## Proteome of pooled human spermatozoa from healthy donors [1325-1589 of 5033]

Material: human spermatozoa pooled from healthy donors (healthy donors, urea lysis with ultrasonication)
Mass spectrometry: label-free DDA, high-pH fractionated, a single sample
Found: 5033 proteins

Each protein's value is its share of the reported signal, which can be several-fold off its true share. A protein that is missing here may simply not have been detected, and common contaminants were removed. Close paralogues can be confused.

1325. METAP1 [P53582]	77 ppm
1326. PRKCI [P41743]	77 ppm
1327. TNPO2 [O14787]	77 ppm
1328. DNAJB6 [O75190]	77 ppm
1329. SOD3 [P08294]	77 ppm
1330. FNTA [P49354]	77 ppm
1331. AP1G2 [O75843]	77 ppm
1332. TAOK3 [Q9H2K8]	77 ppm
1333. LYZL4 [Q96KX0]	77 ppm
1334. EIF3D [O15371]	77 ppm
1335. GET4 [Q7L5D6]	76 ppm
1336. SLC25A13 [Q9UJS0]	76 ppm
1337. SLC25A20 [O43772]	76 ppm
1338. ITPA [Q9BY32]	76 ppm
1339. TTC38 [Q5R3I4]	76 ppm
1340. GAS6 [Q14393]	76 ppm
1341. EBP [Q15125]	76 ppm
1342. AFDN [P55196]	76 ppm
1343. MT-ATP6 [P00846]	76 ppm
1344. FHL1 [Q13642]	75 ppm
1345. SRPRB [Q9Y5M8]	75 ppm
1346. GSTT2B/GSTT2 [P0CG30]	75 ppm
1347. PITPNA [Q00169]	75 ppm
1348. PTPRJ [Q12913]	75 ppm
1349. PREB [Q9HCU5]	75 ppm
1350. LYPLA1 [O75608]	75 ppm
1351. SNX6 [Q9UNH7]	75 ppm
1352. ARMT1 [Q9H993]	75 ppm
1353. RAP1A [P62834]	75 ppm
1354. PDCD4 [Q53EL6]	75 ppm
1355. TJP2 [Q9UDY2]	75 ppm
1356. KIF1A [Q12756]	75 ppm
1357. UBA5 [Q9GZZ9]	75 ppm
1358. EIF4E [P06730]	75 ppm
1359. SPAG9 [O60271]	74 ppm
1360. IFT25 [Q9Y547]	74 ppm
1361. TNPO3 [Q9Y5L0]	74 ppm
1362. LRPPRC [P42704]	74 ppm
1363. PDCL3 [Q9H2J4]	74 ppm
1364. CTPS1 [P17812]	74 ppm
1365. SHROOM1 [Q2M3G4]	74 ppm
1366. PSMF1 [Q92530]	74 ppm
1367. SPAG4 [Q9NPE6]	74 ppm
1368. RRAS2 [P62070]	74 ppm
1369. RAD23B [P54727]	74 ppm
1370. SHROOM3 [Q8TF72]	74 ppm
1371. TRPM8 [Q7Z2W7]	74 ppm
1372. ADAM9 [Q13443]	74 ppm
1373. THNSL1 [Q8IYQ7]	73 ppm
1374. EXOC1 [Q9NV70]	73 ppm
1375. FBLN2 [P98095]	73 ppm
1376. TALDO1 [P37837]	73 ppm
1377. GNPAT [O15228]	73 ppm
1378. HSD17B12 [Q53GQ0]	73 ppm
1379. AFAP1L2 [Q8N4X5]	73 ppm
1380. TSGA10 [Q9BZW7]	73 ppm
1381. PYCR3 [Q53H96]	73 ppm
1382. CADPS2 [Q86UW7]	73 ppm
1383. APPL1 [Q9UKG1]	72 ppm
1384. PTPA [Q15257]	72 ppm
1385. LONP1 [P36776]	72 ppm
1386. VPS26B [Q4G0F5]	72 ppm
1387. CYLC1 [P35663]	72 ppm
1388. ABCE1 [P61221]	72 ppm
1389. BPIFA3 [Q9BQP9]	72 ppm
1390. ACAD9 [Q9H845]	72 ppm
1391. MOGS [Q13724]	72 ppm
1392. CFAP43 [Q8NDM7]	72 ppm
1393. PRPSAP1 [Q14558]	72 ppm
1394. ARPC1B [O15143]	72 ppm
1395. NAP1L1 [P55209]	72 ppm
1396. TESK2 [Q96S53]	72 ppm
1397. ENOPH1 [Q9UHY7]	71 ppm
1398. TPD52 [P55327]	71 ppm
1399. MGST2 [Q99735]	71 ppm
1400. FAAH [O00519]	71 ppm
1401. MALT1 [Q9UDY8]	71 ppm
1402. NDUFAB1 [O14561]	71 ppm
1403. ROCK1 [Q13464]	71 ppm
1404. UMPS [P11172]	71 ppm
1405. KPNA4 [O00629]	71 ppm
1406. LETM1 [O95202]	71 ppm
1407. KLC2 [Q9H0B6]	71 ppm
1408. PLPBP [O94903]	71 ppm
1409. VPS11 [Q9H270]	71 ppm
1410. NUP160 [Q12769]	70 ppm
1411. NAA15 [Q9BXJ9]	70 ppm
1412. SPATA20 [Q8TB22]	70 ppm
1413. SEC63 [Q9UGP8]	70 ppm
1414. APOD [P05090]	70 ppm
1415. CFAP65 [Q6ZU64]	70 ppm
1416. GSTO2 [Q9H4Y5]	70 ppm
1417. DDAH2 [O95865]	70 ppm
1418. SAXO4 [Q7Z5V6]	70 ppm
1419. TBC1D9B [Q66K14]	70 ppm
1420. SLC16A1 [P53985]	70 ppm
1421. DOCK1 [Q14185]	70 ppm
1422. CYB5B [O43169]	70 ppm
1423. SAMM50 [Q9Y512]	70 ppm
1424. PPP2R5A [Q15172]	70 ppm
1425. ILK [Q13418]	69 ppm
1426. GAPVD1 [Q14C86]	69 ppm
1427. TSPAN6 [O43657]	69 ppm
1428. RELCH [Q9P260]	69 ppm
1429. TBC1D21 [Q8IYX1]	69 ppm
1430. HDDC2 [Q7Z4H3]	69 ppm
1431. VPS18 [Q9P253]	69 ppm
1432. RRBP1 [Q9P2E9]	69 ppm
1433. TOM1L2 [Q6ZVM7]	69 ppm
1434. AP1S1 [P61966]	69 ppm
1435. GARIN4 [Q8IYT1]	69 ppm
1436. NPLOC4 [Q8TAT6]	68 ppm
1437. ICA1 [Q05084]	68 ppm
1438. TECPR1 [Q7Z6L1]	68 ppm
1439. KPNA6 [O60684]	68 ppm
1440. DYNLRB2/DYNLRB1 [Q8TF09]	68 ppm
1441. ATP6V1C1 [P21283]	68 ppm
1442. SMOC1 [Q9H4F8]	68 ppm
1443. SEC13 [P55735]	67 ppm
1444. CFAP45 [Q9UL16]	67 ppm
1445. PTPN23 [Q9H3S7]	67 ppm
1446. PGAM5 [Q96HS1]	67 ppm
1447. ARHGAP1 [Q07960]	67 ppm
1448. CFAP44 [Q96MT7]	67 ppm
1449. HACD3 [Q9P035]	67 ppm
1450. SEC11A [P67812]	67 ppm
1451. ERLEC1 [Q96DZ1]	67 ppm
1452. SSR4 [P51571]	67 ppm
1453. ENTPD3 [O75355]	67 ppm
1454. ACP1 [P24666]	67 ppm
1455. ODAD3 [A5D8V7]	67 ppm
1456. FNDC8 [Q8TC99]	67 ppm
1457. MAL2 [Q969L2]	67 ppm
1458. DUOX1 [Q9NRD9]	67 ppm
1459. PBDC1 [Q9BVG4]	66 ppm
1460. RTCA [O00442]	66 ppm
1461. SEC23B [Q15437]	66 ppm
1462. ANXA13 [P27216]	66 ppm
1463. CFAP410 [O43822]	66 ppm
1464. CFAP161 [Q6P656]	66 ppm
1465. ACOT13 [Q9NPJ3]	66 ppm
1466. STEAP2 [Q8NFT2]	66 ppm
1467. COG3 [Q96JB2]	66 ppm
1468. PLA2G6 [O60733]	66 ppm
1469. EDC4 [Q6P2E9]	66 ppm
1470. NUP62 [P37198]	65 ppm
1471. TRIM36 [Q9NQ86]	65 ppm
1472. OXSR1 [O95747]	65 ppm
1473. OXSM [Q9NWU1]	65 ppm
1474. SCAMP1 [O15126]	65 ppm
1475. UCHL1 [P09936]	65 ppm
1476. SDHC [Q99643]	65 ppm
1477. ALDH6A1 [Q02252]	65 ppm
1478. BPIFB1 [Q8TDL5]	65 ppm
1479. DIABLO [Q9NR28]	65 ppm
1480. PGAM2 [P15259]	65 ppm
1481. DPP7 [Q9UHL4]	65 ppm
1482. DNAI2 [Q9GZS0]	65 ppm
1483. CT83 [Q5H943]	65 ppm
1484. SPACDR [Q8IZ16]	65 ppm
1485. FCGBP [Q9Y6R7]	65 ppm
1486. MAMDC2 [Q7Z304]	65 ppm
1487. CRABP2 [P29373]	65 ppm
1488. FBXO2 [Q9UK22]	65 ppm
1489. MAGED2 [Q9UNF1]	65 ppm
1490. GNPDA1 [P46926]	65 ppm
1491. SCFD1 [Q8WVM8]	65 ppm
1492. NME5 [P56597]	65 ppm
1493. OGA [O60502]	65 ppm
1494. PICK1 [Q9NRD5]	64 ppm
1495. RPS18 [P62269]	64 ppm
1496. ARIH1 [Q9Y4X5]	64 ppm
1497. PDPK1/PDPK2P [O15530]	64 ppm
1498. ELP3 [Q9H9T3]	64 ppm
1499. ARHGEF1 [Q92888]	64 ppm
1500. GOLGA3 [Q08378]	64 ppm
1501. SLC39A3 [Q9BRY0]	64 ppm
1502. POLR2B [P30876]	64 ppm
1503. CLTA [P09496]	63 ppm
1504. PACS1 [Q6VY07]	63 ppm
1505. RPL10A [P62906]	63 ppm
1506. NUBP1 [P53384]	63 ppm
1507. MROH7 [Q68CQ1]	63 ppm
1508. MAPK3 [P27361]	63 ppm
1509. EFEMP2 [O95967]	63 ppm
1510. ACAD8 [Q9UKU7]	63 ppm
1511. UBE4A [Q14139]	63 ppm
1512. TTC39A [Q5SRH9]	63 ppm
1513. COX5A [P20674]	63 ppm
1514. EXOC3 [O60645]	63 ppm
1515. SRC [P12931]	63 ppm
1516. CYP1B1 [Q16678]	63 ppm
1517. STK26 [Q9P289]	63 ppm
1518. NUP88 [Q99567]	63 ppm
1519. UFL1 [O94874]	63 ppm
1520. COX7C [P15954]	63 ppm
1521. HS1BP3 [Q53T59]	63 ppm
1522. IFT70A [Q86WT1]	63 ppm
1523. CCDC39 [Q9UFE4]	62 ppm
1524. PRXL2A [Q9BRX8]	62 ppm
1525. RALGAPA1 [Q6GYQ0]	62 ppm
1526. STAT6 [P42226]	62 ppm
1527. IMPACT [Q9P2X3]	62 ppm
1528. FOCAD [Q5VW36]	62 ppm
1529. UBE3A [Q05086]	62 ppm
1530. ITFG1 [Q8TB96]	62 ppm
1531. FSTL1 [Q12841]	62 ppm
1532. ARMC8 [Q8IUR7]	62 ppm
1533. MAPRE1 [Q15691]	62 ppm
1534. ATG5 [Q9H1Y0]	62 ppm
1535. ACSS2 [Q9NR19]	62 ppm
1536. RPS12 [P25398]	61 ppm
1537. NPIPB6/NPIPB7/NPIPB9/… [E9PJ23]	61 ppm
1538. STOML2 [Q9UJZ1]	61 ppm
1539. SPON2 [Q9BUD6]	61 ppm
1540. NXN [Q6DKJ4]	61 ppm
1541. CUL5 [Q93034]	61 ppm
1542. PRSS50 [Q9UI38]	61 ppm
1543. RAB3GAP2 [Q9H2M9]	61 ppm
1544. TMED5 [Q9Y3A6]	61 ppm
1545. IFT56 [A0AVF1]	61 ppm
1546. CCDC40 [Q4G0X9]	61 ppm
1547. ERAP1 [Q9NZ08]	61 ppm
1548. AAAS [Q9NRG9]	61 ppm
1549. SPATA31F1/SPATA31F2P [Q6ZU69]	60 ppm
1550. CTTN [Q14247]	60 ppm
1551. SCAMP2 [O15127]	60 ppm
1552. STXBP5 [Q5T5C0]	60 ppm
1553. PPP6R1 [Q9UPN7]	60 ppm
1554. IGF2R [P11717]	60 ppm
1555. TMEM97 [Q5BJF2]	60 ppm
1556. TEKTIP1 [A6NCJ1]	60 ppm
1557. POLR2E [P19388]	60 ppm
1558. SCPEP1 [Q9HB40]	60 ppm
1559. MVD [P53602]	60 ppm
1560. CCDC6 [Q16204]	60 ppm
1561. PEPD [P12955]	59 ppm
1562. RBM47 [A0AV96]	59 ppm
1563. TMBIM1 [Q969X1]	59 ppm
1564. RIGI [O95786]	59 ppm
1565. ASAP3 [Q8TDY4]	59 ppm
1566. TBC1D24 [Q9ULP9]	59 ppm
1567. TTC4 [O95801]	59 ppm
1568. CTSD [P07339]	59 ppm
1569. TMEM126A [Q9H061]	59 ppm
1570. RABEP1 [Q15276]	59 ppm
1571. COPZ1 [P61923]	59 ppm
1572. EIF2A [Q9BY44]	59 ppm
1573. HIBCH [Q6NVY1]	59 ppm
1574. SGTA [O43765]	59 ppm
1575. MAP2K4 [P45985]	59 ppm
1576. OPA1 [O60313]	58 ppm
1577. PTPN12 [Q05209]	58 ppm
1578. NTMT1 [Q9BV86]	58 ppm
1579. UBE2D3/UBE2D2 [P61077]	58 ppm
1580. LIN7C [Q9NUP9]	58 ppm
1581. IQSEC1 [Q6DN90]	58 ppm
1582. HACL1 [Q9UJ83]	58 ppm
1583. AIP [O00170]	58 ppm
1584. RTN3 [O95197]	58 ppm
1585. SYTL4 [Q96C24]	58 ppm
1586. PLA1A [Q53H76]	58 ppm
1587. IFT140 [Q96RY7]	58 ppm
1588. AKAP12 [Q02952]	58 ppm
1589. COG2 [Q14746]	58 ppm